Escherichia coli DNA-directed RNA polymerase subunit beta' (rpoC) [P0A8T7]

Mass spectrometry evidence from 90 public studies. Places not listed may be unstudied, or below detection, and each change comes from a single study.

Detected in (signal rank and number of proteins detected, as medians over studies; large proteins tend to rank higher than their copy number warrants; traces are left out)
- cultured cells (Escherichia coli with Piromyces finnis) — rank 12 of 1600 (1 study)
- cultured cells (Escherichia coli with Escherichia virus T7) — rank 19 of 2700 (1 study)
- cultured cells (Escherichia coli with Eggerthella lenta) — rank 30 of 1300 (1 study)
- cultured cells — rank 43 of 1600 (72 studies, middle half 20 to 110)
- biofilm — rank 78 of 2100 (2 studies, 34 to 120)
- cultured cells (Escherichia coli with Escherichia phage hildybeyeler) — rank 210 of 2400 (1 study)
- SNU-C5 cells (Homo sapiens with Escherichia coli) — rank 1300 of 9100 (1 study)
- adhered cells — rank 470 of 950 (1 study)

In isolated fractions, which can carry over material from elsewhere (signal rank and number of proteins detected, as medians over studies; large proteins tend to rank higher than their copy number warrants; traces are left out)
- cultured cells, 20S particles — rank 5 of 1100 (1 study)
- cultured cells, membrane vesicles, gradient fraction 2 — rank 5 of 760 (1 study)
- cultured cells, OOPS interphase — rank 7 of 1100 (1 study)
- culture medium (Escherichia phage lambda with Escherichia coli) — rank 14 of 1500 (1 study)
- cultured cells, membrane vesicles, gradient fraction 11 — rank 21 of 1900 (1 study)
- cultured cells, inclusion bodies — rank 17 of 1100 (1 study)
- cultured cells, membrane vesicles, gradient fraction 8 — rank 23 of 2000 (1 study)
- cultured cells, membrane vesicles — rank 22 of 1500 (1 study)
- cultured cells, 30S ribosomal particles — rank 18 of 1000 (1 study)
- cultured cells, 40S particles — rank 18 of 1000 (1 study)
- cultured cells, membrane vesicles, gradient fraction 3 — rank 26 of 1600 (1 study)
- colony biofilm, outer membrane and extracellular matrix — rank 16 of 610 (1 study)
- cultured cells, membrane vesicles, gradient fraction 10 — rank 22 of 1100 (1 study)
- cultured cells, membrane vesicles, gradient fraction 7 — rank 30 of 2000 (1 study)
- cultured cells, membrane vesicles, gradient fraction 6 — rank 54 of 2000 (1 study)
- cultured cells, Tris-soluble fraction — rank 39 of 830 (1 study)
- cultured cells, 50S ribosomal particles — rank 44 of 860 (1 study)
- cultured cells, membrane vesicles, gradient fraction 5 — rank 85 of 2000 (1 study)
- cultured cells, membrane vesicles, gradient fraction 4 — rank 94 of 2000 (1 study)
- cultured cells, soluble high molecular weight fraction — rank 94 of 1800 (1 study)
- cultured cells, soluble fraction — rank 100 of 2100 (1 study)
- cultured cells, protein aggregates — rank 110 of 2400 (1 study)
- cultured cells, ribosomes — rank 110 of 660 (1 study)
- cultured cells, membranes — rank 190 of 1600 (2 studies, 33 to 350)
- cultured cells, extracellular vesicles — rank 130 of 750 (1 study)
- cultured cells, Tris/SDS-soluble fraction — rank 170 of 650 (1 study)
- cultured cells, insoluble fraction — rank 270 of 1500 (4 studies, 18 to 560)
- cultured cells, cell surface — rank 190 of 700 (1 study)

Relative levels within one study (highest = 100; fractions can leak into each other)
- fractions of cultured cells: membrane vesicles, gradient fraction 2 100, membrane vesicles, gradient fraction 3 35, membrane vesicles, gradient fraction 8 29, membrane vesicles 29, down to membrane vesicles, gradient fraction 5 16
- fractions of cultured cells: Tris-soluble fraction 100, Tris/SDS-soluble fraction 30, Tris/Triton X-100-soluble fraction 4

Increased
- 90 min outgrowth vs stationary phase (0 min), in Escherichia coli K-12 cells growing in LB: 1.7× (n=2)
- RNase digestion vs no RNase, in OOPS interphase (protein-RNA adducts) from UV-cross-linked Escherichia coli cells: 1.8× (n=4)
- evolved K4Me2 vs K4e parental strain, during mevalonate production, in engineered formatotrophic Escherichia coli K4 strains carrying the mevalonate pathway plasmid: 1.5× (n=4)
- EPEC-0 infection (2 h) vs uninfected, in human SNU-C5 colorectal cancer cells: 7.4× (n=2)
- EPEC-1 infection (2 h) vs uninfected, in human SNU-C5 colorectal cancer cells: 36× (n=2)
- EPEC-2 infection (2 h) vs uninfected, in human SNU-C5 colorectal cancer cells: 30× (n=2)
- EPEC-1 TirAA infection (2 h) vs uninfected, in human SNU-C5 colorectal cancer cells: 43× (n=2)

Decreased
- early stationary phase vs exponential phase, in Escherichia coli K-12 DH5α cells grown in M9LB medium: 1.4× (n=3)
- strain LY177 vs strain BW25113, both in glucose, in Escherichia coli cells grown in M9 minimal medium: 2.7× (n=3)

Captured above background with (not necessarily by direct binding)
- RpoB-SPA pull-down vs untagged K12 mock pull-down, in anti-FLAG pull-downs from Escherichia coli K12 lysate with TEV elution: 450× (n=3, technical repeats)
- RpoC-3xFLAG pull-down vs no-FLAG control pull-down, in anti-FLAG pull-downs from formaldehyde-crosslinked Escherichia coli MG1655 cultures: 88× (n=3)
- CedA-3xFLAG pull-down vs no-FLAG control pull-down, in anti-FLAG pull-downs from formaldehyde-crosslinked Escherichia coli MG1655 cultures: 4× (n=3)

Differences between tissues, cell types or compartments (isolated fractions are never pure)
- Tris/Triton X-100-soluble fraction vs Tris-soluble fraction, in Escherichia coli K-12 MG1655 cells grown in LB to early stationary phase: 19× lower (n=3)
- Tris/SDS-soluble fraction vs Tris-soluble fraction, in Escherichia coli K-12 MG1655 cells grown in LB to early stationary phase: 3.2× lower (n=3)
- outer membrane vesicles vs parent whole bacteria, in Escherichia coli cultured cells: 1.5× higher (n=3)